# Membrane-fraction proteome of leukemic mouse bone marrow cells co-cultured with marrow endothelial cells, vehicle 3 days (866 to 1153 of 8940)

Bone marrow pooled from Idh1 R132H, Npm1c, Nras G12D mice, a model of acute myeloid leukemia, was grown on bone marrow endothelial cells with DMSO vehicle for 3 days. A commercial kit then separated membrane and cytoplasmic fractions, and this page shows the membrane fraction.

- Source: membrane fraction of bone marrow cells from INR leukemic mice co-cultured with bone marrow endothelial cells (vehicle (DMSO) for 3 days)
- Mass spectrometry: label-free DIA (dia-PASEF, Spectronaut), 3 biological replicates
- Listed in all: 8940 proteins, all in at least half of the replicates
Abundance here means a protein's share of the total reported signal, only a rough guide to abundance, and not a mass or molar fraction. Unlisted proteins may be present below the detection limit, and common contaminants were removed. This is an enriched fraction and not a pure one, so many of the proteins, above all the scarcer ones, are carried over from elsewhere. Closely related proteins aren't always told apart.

symbol	accession	name	share (%)
Cpne3	Q8BT60	Copine-3	0.024
Bpnt2	Q80V26	Golgi-resident adenosine 3',5'-bisphosphate 3'-phosphatase	0.024
Myo1g	Q5SUA5	Unconventional myosin-Ig	0.024
Rpl8	P62918	Large ribosomal subunit protein uL2	0.024
Rangap1	P46061	Ran GTPase-activating protein 1	0.024
Lap3	Q9CPY7	Cytosol aminopeptidase	0.024
Serhl	Q9EPB5	Serine hydrolase-like protein	0.024
Ppt2	O35448	Lysosomal thioesterase PPT2	0.024
Gng5	Q80SZ7	Guanine nucleotide-binding protein G(I)/G(S)/G(O) subunit gamma-5	0.024
Nop56	Q9D6Z1	Nucleolar protein 56	0.024
Tbrg4	Q91YM4	FAST kinase domain-containing protein 4	0.024
Api5	O35841	Apoptosis inhibitor 5	0.024
Yipf5	Q9EQQ2	Protein YIPF5	0.024
Anxa11	P97384	Annexin A11	0.023
Eif3c	Q8R1B4	Eukaryotic translation initiation factor 3 subunit C	0.023
Eif3a	P23116	Eukaryotic translation initiation factor 3 subunit A	0.023
Asph	Q8BSY0	Aspartyl/asparaginyl beta-hydroxylase	0.023
Ranbp2	Q9ERU9	E3 SUMO-protein ligase RanBP2	0.023
Mki67	E9PVX6	Proliferation marker protein Ki-67	0.023
Cr1l	Q64735	Complement component receptor 1-like protein	0.023
Fabp5	Q05816	Fatty acid-binding protein 5	0.023
Mtch1	Q791T5	Mitochondrial carrier homolog 1	0.023
Sec23b	Q9D662	Protein transport protein Sec23B	0.023
Ap2a1	P17426	AP-2 complex subunit alpha-1	0.023
Htatip2	Q9Z2G9	Protein HTATIP2	0.023
Psmd2	Q8VDM4	26S proteasome non-ATPase regulatory subunit 2	0.023
Rpl7a	P12970	Large ribosomal subunit protein eL8	0.023
Prkcd	P28867	Protein kinase C delta type	0.023
Pccb	Q99MN9	Propionyl-CoA carboxylase beta chain, mitochondrial	0.023
Mapre1	Q61166	Microtubule-associated protein RP/EB family member 1	0.023
Dus3l	Q91XI1	tRNA-dihydrouridine(47) synthase [NAD(P)(+)]-like	0.023
Ddx6	P54823	Probable ATP-dependent RNA helicase DDX6	0.023
Arsb	P50429	Arylsulfatase B	0.023
Acsl3	Q9CZW4	Fatty acid CoA ligase Acsl3	0.023
Itgb7	P26011	Integrin beta-7	0.023
Cox15	Q8BJ03	Heme A synthase COX15	0.023
Cct6a	P80317	T-complex protein 1 subunit zeta	0.023
Hnrnpl	Q8R081	Heterogeneous nuclear ribonucleoprotein L	0.023
Hibch	Q8QZS1	3-hydroxyisobutyryl-CoA hydrolase, mitochondrial	0.023
Rab8b	P61028	Ras-related protein Rab-8B	0.023
Hccs	P53702	Holocytochrome c-type synthase	0.023
Ola1	Q9CZ30	Obg-like ATPase 1	0.023
Fut8	Q9WTS2	Alpha-(1,6)-fucosyltransferase	0.023
Cdk1	P11440	Cyclin-dependent kinase 1	0.023
Rab4b	Q91ZR1	Ras-related protein Rab-4B	0.023
Gna13	P27601	Guanine nucleotide-binding protein subunit alpha-13	0.023
Eif5a	P63242	Eukaryotic translation initiation factor 5A-1	0.023
Man2a1	P27046	Alpha-mannosidase 2	0.023
Gmps	Q3THK7	GMP synthase [glutamine-hydrolyzing]	0.023
Rps6	P62754	Small ribosomal subunit protein eS6	0.023
Atp1a3	Q6PIC6	Sodium/potassium-transporting ATPase subunit alpha-3	0.022
Acox3	Q9EPL9	Peroxisomal acyl-coenzyme A oxidase 3	0.022
Ap2a2	P17427	AP-2 complex subunit alpha-2	0.022
Ptbp3	Q8BHD7	Polypyrimidine tract-binding protein 3	0.022
Pdcd10	Q8VE70	Programmed cell death protein 10	0.022
Sort1	Q6PHU5	Sortilin	0.022
Dkc1	Q9ESX5	H/ACA ribonucleoprotein complex subunit DKC1	0.022
Glg1	Q61543	Golgi apparatus protein 1	0.022
Trabd	Q99JY4	TraB domain-containing protein	0.022
Myadm	O35682	Myeloid-associated differentiation marker	0.022
Serbp1	Q9CY58	SERPINE1 mRNA-binding protein 1	0.022
Nolc1	E9Q5C9	Nucleolar and coiled-body phosphoprotein 1	0.022
Ndufb10	Q9DCS9	NADH dehydrogenase [ubiquinone] 1 beta subcomplex subunit 10	0.022
Srm	Q64674	Spermidine synthase	0.022
Acot13	Q9CQR4	Acyl-coenzyme A thioesterase 13	0.022
Cyp20a1	Q8BKE6	Cytochrome P450 20A1	0.022
Tex264	E9Q137	Testis-expressed protein 264 homolog	0.022
Scamp1	Q8K021	Secretory carrier-associated membrane protein 1	0.022
Rtcb	Q99LF4	RNA-splicing ligase RtcB homolog	0.022
Gpd1l	Q3ULJ0	Glycerol-3-phosphate dehydrogenase 1-like protein	0.022
Vps13c	Q8BX70	Intermembrane lipid transfer protein VPS13C	0.022
Lztfl1	Q9JHQ5	Leucine zipper transcription factor-like protein 1	0.022
Emc8	O70378	ER membrane protein complex subunit 8	0.022
Dhcr7	O88455	7-dehydrocholesterol reductase	0.022
Alg2	Q9DBE8	Alpha-1,3/1,6-mannosyltransferase ALG2	0.022
Gdpd1	Q9CRY7	Lysophospholipase D GDPD1	0.022
Rpl9	P51410	Large ribosomal subunit protein uL6	0.022
Psmc6	P62334	26S proteasome regulatory subunit 10B	0.022
Ufl1	Q8CCJ3	E3 UFM1-protein ligase 1	0.022
Sgpl1	Q8R0X7	Sphingosine-1-phosphate lyase 1	0.022
Psmc3	O88685	26S proteasome regulatory subunit 6A	0.021
Itpr1	P11881	Inositol 1,4,5-trisphosphate-gated calcium channel ITPR1	0.021
Hexb	P20060	Beta-hexosaminidase subunit beta	0.021
Rab3d	P35276	Ras-related protein Rab-3D	0.021
Adam10	O35598	Disintegrin and metalloproteinase domain-containing protein 10	0.021
Hmga1	P17095	High mobility group protein HMG-I/HMG-Y	0.021
Psmd14	O35593	26S proteasome non-ATPase regulatory subunit 14	0.021
Srpra	Q9DBG7	Signal recognition particle receptor subunit alpha	0.021
Sparc	P07214	SPARC	0.021
Hnrnpm	Q9D0E1	Heterogeneous nuclear ribonucleoprotein M	0.021
Pdk1	Q8BFP9	[Pyruvate dehydrogenase (acetyl-transferring)] kinase isozyme 1, mitochondrial	0.021
Aldh6a1	Q9EQ20	Methylmalonate-semialdehyde/malonate-semialdehyde dehydrogenase [acylating], mitochondrial	0.021
Nipsnap2	O55126	Protein NipSnap homolog 2	0.021
Abhd11	Q8K4F5	sn-1-specific diacylglycerol lipase ABHD11	0.021
Snrpa1	P57784	U2 small nuclear ribonucleoprotein A'	0.021
Myo1c	Q9WTI7	Unconventional myosin-Ic	0.021
Dpm1	O70152	Dolichol-phosphate mannosyltransferase subunit 1	0.021
Vkorc1l1	Q6TEK5	Vitamin K epoxide reductase complex subunit 1-like protein 1	0.021
Tpm3	P21107	Tropomyosin alpha-3 chain	0.021
Actl6a	Q9Z2N8	Actin-like protein 6A	0.021
Pigk	Q9CXY9	GPI-anchor transamidase	0.021
Rps3a	P97351	Small ribosomal subunit protein eS1	0.021
Alox5ap	P30355	Arachidonate 5-lipoxygenase-activating protein	0.021
Cpox	P36552	Oxygen-dependent coproporphyrinogen-III oxidase, mitochondrial	0.021
Usp5	P56399	Ubiquitin carboxyl-terminal hydrolase 5	0.021
Abracl	Q4KML4	Costars family protein ABRACL	0.021
Fdxr	Q61578	NADPH:adrenodoxin oxidoreductase, mitochondrial	0.021
Kgd4	Q9CQX8	Alpha-ketoglutarate dehydrogenase component 4	0.021
Psmd13	Q9WVJ2	26S proteasome non-ATPase regulatory subunit 13	0.021
Clpx	Q9JHS4	ATP-dependent clpX-like chaperone, mitochondrial	0.021
Ktn1	Q61595	Kinectin	0.021
Psma5	Q9Z2U1	Proteasome subunit alpha type-5	0.021
Rpl23a	P62751	Large ribosomal subunit protein uL23	0.021
Atp5mj	P56379	ATP synthase F(0) complex subunit j, mitochondrial	0.021
Elavl1	P70372	ELAV-like protein 1	0.021
Lars2	Q8VDC0	Probable leucine--tRNA ligase, mitochondrial	0.021
Erg28	Q9ERY9	Ergosterol biosynthetic protein 28 homolog	0.021
Rpl10	Q6ZWV3	Large ribosomal subunit protein uL16	0.021
Gnaq	P21279	Guanine nucleotide-binding protein G(q) subunit alpha	0.021
Lmnb1	P14733	Lamin-B1	0.02
Abcd1	P48410	ATP-binding cassette sub-family D member 1	0.02
Rab35	Q6PHN9	Ras-related protein Rab-35	0.02
Aacs	Q9D2R0	Acetoacetyl-CoA synthetase	0.02
Mpst	Q99J99	3-mercaptopyruvate sulfurtransferase	0.02
Atp6ap1	Q9R1Q9	V-type proton ATPase subunit S1	0.02
Rps27l	Q6ZWY3	Small ribosomal subunit protein eS27-like	0.02
Sf3b3	Q921M3	Splicing factor 3B subunit 3	0.02
Chchd3	Q9CRB9	MICOS complex subunit Mic19	0.02
Atp13a1	Q9EPE9	Endoplasmic reticulum transmembrane helix translocase	0.02
Tmem97	Q8VD00	Sigma intracellular receptor 2	0.02
Prpf40a	Q9R1C7	Pre-mRNA-processing factor 40 homolog A	0.02
Pds5a	Q6A026	Sister chromatid cohesion protein PDS5 homolog A	0.02
Adam17	Q9Z0F8	Disintegrin and metalloproteinase domain-containing protein 17	0.02
Rbmxl1	Q91VM5	RNA binding motif protein, X-linked-like-1	0.02
Nln	Q91YP2	Neurolysin, mitochondrial	0.02
Pdhx	Q8BKZ9	Pyruvate dehydrogenase protein X component, mitochondrial	0.02
Dock2	Q8C3J5	Dedicator of cytokinesis protein 2	0.02
Slc25a20	Q9Z2Z6	Mitochondrial carnitine/acylcarnitine carrier protein	0.02
Bak1	O08734	Bcl-2 homologous antagonist/killer	0.02
Acot7	Q91V12	Cytosolic acyl coenzyme A thioester hydrolase	0.02
Ppp3ca	P63328	Protein phosphatase 3 catalytic subunit alpha	0.02
Ddx21	Q9JIK5	Nucleolar RNA helicase 2	0.02
Nup93	Q8BJ71	Nuclear pore complex protein Nup93	0.02
Ap2s1	P62743	AP-2 complex subunit sigma	0.02
Rpl34	Q9D1R9	Large ribosomal subunit protein eL34	0.02
Actr1a	P61164	Alpha-centractin	0.02
Idh1	O88844	Isocitrate dehydrogenase [NADP] cytoplasmic	0.02
Prkar1a	Q9DBC7	cAMP-dependent protein kinase type I-alpha regulatory subunit	0.02
Ndufc2	Q9CQ54	NADH dehydrogenase [ubiquinone] 1 subunit C2	0.02
Eif3e	P60229	Eukaryotic translation initiation factor 3 subunit E	0.02
Ogfod3	Q9D136	2-oxoglutarate and iron-dependent oxygenase domain-containing protein 3	0.02
Tbl2	Q9R099	Transducin beta-like protein 2	0.02
Osbpl5	Q9ER64	Oxysterol-binding protein-related protein 5	0.02
Pex14	Q9R0A0	Peroxisomal membrane protein PEX14	0.02
Synj2bp	Q9D6K5	Synaptojanin-2-binding protein	0.02
Tmx2	Q9D710	Thioredoxin-related transmembrane protein 2	0.02
Tnpo1	Q8BFY9	Transportin-1	0.02
St13	Q99L47	Hsc70-interacting protein	0.02
Pfkl	P12382	ATP-dependent 6-phosphofructokinase, liver type	0.02
Cox6b1	P56391	Cytochrome c oxidase subunit 6B1	0.02
Hcfc1	Q61191	Host cell factor 1	0.02
Calcrl	Q9R1W5	Calcitonin gene-related peptide type 1 receptor	0.02
Sumo3	Q9Z172	Small ubiquitin-related modifier 3	0.02
Irgm1	Q60766	Immunity-related GTPase family M protein 1	0.02
Epb41l2	O70318	Band 4.1-like protein 2	0.02
Cad	B2RQC6	Multifunctional protein CAD	0.02
Prpf8	Q99PV0	Pre-mRNA-processing-splicing factor 8	0.02
Xrn2	Q9DBR1	5'-3' exoribonuclease 2	0.019
Ppp2cb	P62715	Serine/threonine-protein phosphatase 2A catalytic subunit beta isoform	0.019
Nono	Q99K48	Non-POU domain-containing octamer-binding protein	0.019
Dynll1	P63168	Dynein light chain 1, cytoplasmic	0.019
Ly6a	P05533	Lymphocyte antigen 6A-2/6E-1	0.019
Dysf	Q9ESD7	Dysferlin	0.019
Glmp	Q9JHJ3	Glycosylated lysosomal membrane protein	0.019
Hmgcs1	Q8JZK9	Hydroxymethylglutaryl-CoA synthase, cytoplasmic	0.019
Galk1	Q9R0N0	Galactokinase	0.019
Vma21	Q78T54	Vacuolar ATPase assembly integral membrane protein Vma21	0.019
Dhrs13	Q5SS80	Dehydrogenase/reductase SDR family member 13	0.019
Cd180	Q62192	CD180 antigen	0.019
Erc1	Q99MI1	ELKS/Rab6-interacting/CAST family member 1	0.019
Agps	Q8C0I1	Alkyldihydroxyacetonephosphate synthase, peroxisomal	0.019
Tpm1	P58771	Tropomyosin alpha-1 chain	0.019
Ddb1	Q3U1J4	DNA damage-binding protein 1	0.019
Rras	P10833	Ras-related protein R-Ras	0.019
Fuca1	Q99LJ1	Tissue alpha-L-fucosidase	0.019
Emc3	Q99KI3	ER membrane protein complex subunit 3	0.019
Hpse	Q6YGZ1	Heparanase	0.019
Rpl18	P35980	Large ribosomal subunit protein eL18	0.019
Selenbp1	P17563	Methanethiol oxidase	0.019
Cybc1	Q3TYS2	Cytochrome b-245 chaperone 1	0.019
Esyt2	Q3TZZ7	Extended synaptotagmin-2	0.019
Idi1	P58044	Isopentenyl-diphosphate Delta-isomerase 1	0.019
Sub1	P11031	Activated RNA polymerase II transcriptional coactivator p15	0.019
Macroh2a1	Q9QZQ8	Core histone macro-H2A.1	0.019
Copg2	Q9QXK3	Coatomer subunit gamma-2	0.019
Mecr	Q9DCS3	Enoyl-[acyl-carrier-protein] reductase, mitochondrial	0.019
Fxr1	Q61584	RNA-binding protein FXR1	0.019
Lnpk	Q7TQ95	Endoplasmic reticulum junction formation protein lunapark	0.019
Hcls1	P49710	Hematopoietic lineage cell-specific protein	0.019
Ipo5	Q8BKC5	Importin-5	0.019
Hdlbp	Q8VDJ3	Vigilin	0.019
Edc4	Q3UJB9	Enhancer of mRNA-decapping protein 4	0.019
Ehd4	Q9EQP2	EH domain-containing protein 4	0.019
Pttg1ip	Q8R143	Pituitary tumor-transforming gene 1 protein-interacting protein	0.019
Sdf4	Q61112	45 kDa calcium-binding protein	0.019
Cdk17	Q8K0D0	Cyclin-dependent kinase 17	0.019
Atp1a4	Q9WV27	Sodium/potassium-transporting ATPase subunit alpha-4	0.019
Eif4g1	Q6NZJ6	Eukaryotic translation initiation factor 4 gamma 1	0.019
Prr14	Q7TPN9	Proline-rich protein 14	0.019
Plod2	Q9R0B9	Procollagen-lysine,2-oxoglutarate 5-dioxygenase 2	0.019
Gpaa1	Q9WTK3	GPI-anchor transamidase component GPAA1	0.019
Dock10	Q8BZN6	Dedicator of cytokinesis protein 10	0.019
Ppa2	Q91VM9	Inorganic pyrophosphatase 2, mitochondrial	0.019
Abcb7	Q61102	Iron-sulfur clusters transporter ABCB7, mitochondrial	0.019
Psen1	P49769	Presenilin-1	0.019
Ppt1	O88531	Palmitoyl-protein thioesterase 1	0.019
Hdgf	P51859	Hepatoma-derived growth factor	0.019
Nnt	Q61941	NAD(P) transhydrogenase, mitochondrial	0.019
Rars2	Q3U186	Probable arginine--tRNA ligase, mitochondrial	0.019
Psmd1	Q3TXS7	26S proteasome non-ATPase regulatory subunit 1	0.018
Ap1g1	P22892	AP-1 complex subunit gamma-1	0.018
Itpr3	P70227	Inositol 1,4,5-trisphosphate-gated calcium channel ITPR3	0.018
Ripk3	Q9QZL0	Receptor-interacting serine/threonine-protein kinase 3	0.018
Dnmt1	P13864	DNA (cytosine-5)-methyltransferase 1	0.018
Mboat7	Q8CHK3	Membrane-bound acylglycerophosphatidylinositol O-acyltransferase MBOAT7	0.018
Psmc1	P62192	26S proteasome regulatory subunit 4	0.018
Hpgd	Q8VCC1	15-hydroxyprostaglandin dehydrogenase [NAD(+)]	0.018
Entpd1	P55772	Ectonucleoside triphosphate diphosphohydrolase 1	0.018
Cox6a1	P43024	Cytochrome c oxidase subunit 6A1, mitochondrial	0.018
Tra2b	P62996	Transformer-2 protein homolog beta	0.018
Psme2	P97372	Proteasome activator complex subunit 2	0.018
Psmd7	P26516	26S proteasome non-ATPase regulatory subunit 7	0.018
Bin1	O08539	Myc box-dependent-interacting protein 1	0.018
Fus	P56959	RNA-binding protein FUS	0.018
Cst7	O89098	Cystatin-F	0.018
Jak1	P52332	Tyrosine-protein kinase JAK1	0.018
Plin3	Q9DBG5	Perilipin-3	0.018
Eif3g	Q9Z1D1	Eukaryotic translation initiation factor 3 subunit G	0.018
Rftn1	Q6A0D4	Raftlin	0.018
Psma2	P49722	Proteasome subunit alpha type-2	0.018
Pygb	Q8CI94	Glycogen phosphorylase, brain form	0.018
Ufd1	P70362	Ubiquitin recognition factor in ER-associated degradation protein 1	0.018
Rab31	Q921E2	Ras-related protein Rab-31	0.018
Lpcat2	Q8BYI6	Lysophosphatidylcholine acyltransferase 2	0.018
Dync1li2	Q6PDL0	Cytoplasmic dynein 1 light intermediate chain 2	0.018
Dap3	Q9ER88	Small ribosomal subunit protein mS29	0.018
Os9	Q8K2C7	Protein OS-9	0.018
Pdf	S4R2K0	Peptide deformylase, mitochondrial	0.018
Csk	P41241	Tyrosine-protein kinase CSK	0.018
Acp6	Q8BP40	Lysophosphatidic acid phosphatase type 6	0.018
Efhd2	Q9D8Y0	EF-hand domain-containing protein D2	0.018
Vwa8	Q8CC88	von Willebrand factor A domain-containing protein 8	0.018
Hacd3	Q8K2C9	Very-long-chain (3R)-3-hydroxyacyl-CoA dehydratase 3	0.018
Tardbp	Q921F2	TAR DNA-binding protein 43	0.018
Psmd12	Q9D8W5	26S proteasome non-ATPase regulatory subunit 12	0.018
Dnaja3	Q99M87	DnaJ homolog subfamily A member 3, mitochondrial	0.018
Tcea1	P10711	Transcription elongation factor A protein 1	0.018
Nherf1	P70441	Na(+)/H(+) exchange regulatory cofactor NHE-RF1	0.018
Arl1	P61211	ADP-ribosylation factor-like protein 1	0.018
Clec10a	P49300	C-type lectin domain family 10 member A	0.018
Clint1	Q99KN9	Clathrin interactor 1	0.018
Itgav	P43406	Integrin alpha-V	0.018
Rae1	Q8C570	mRNA export factor	0.018
Dnai7	Q6TDU8	Dynein axonemal intermediate chain 7	0.018
Vcl	Q64727	Vinculin	0.018
Slc35b2	Q91ZN5	Adenosine 3'-phospho 5'-phosphosulfate transporter 1	0.018
Snx27	Q3UHD6	Sorting nexin-27	0.018
Bcam	Q9R069	Basal cell adhesion molecule	0.018
H1-2	P15864	Histone H1.2	0.018
Mrpl11	Q9CQF0	Large ribosomal subunit protein uL11m	0.018
Map2k1	P31938	Dual specificity mitogen-activated protein kinase kinase 1	0.018
Yme1l1	O88967	ATP-dependent zinc metalloprotease YME1L1	0.017
Scpep1	Q920A5	Retinoid-inducible serine carboxypeptidase	0.017
Ube2m	P61082	NEDD8-conjugating enzyme Ubc12	0.017
Plek	Q9JHK5	Pleckstrin	0.017
Vapb	Q9QY76	Vesicle-associated membrane protein-associated protein B	0.017
Hspa13	Q8BM72	Heat shock 70 kDa protein 13	0.017
Tmem30a	Q8VEK0	Cell cycle control protein 50A	0.017
Psmc5	P62196	26S proteasome regulatory subunit 8	0.017
Arl8a	Q8VEH3	ADP-ribosylation factor-like protein 8A	0.017
Ctnna1	P26231	Catenin alpha-1	0.017
Btf3	Q64152	Transcription factor BTF3	0.017
Ptgr3	Q8BGC4	Prostaglandin reductase-3	0.017
Gorasp2	Q99JX3	Golgi reassembly-stacking protein 2	0.017
Dhx15	O35286	ATP-dependent RNA helicase DHX15	0.017
Eif1	P48024	Eukaryotic translation initiation factor 1	0.017
Elmo1	Q8BPU7	Engulfment and cell motility protein 1	0.017
Pak2	Q8CIN4	Serine/threonine-protein kinase PAK 2	0.017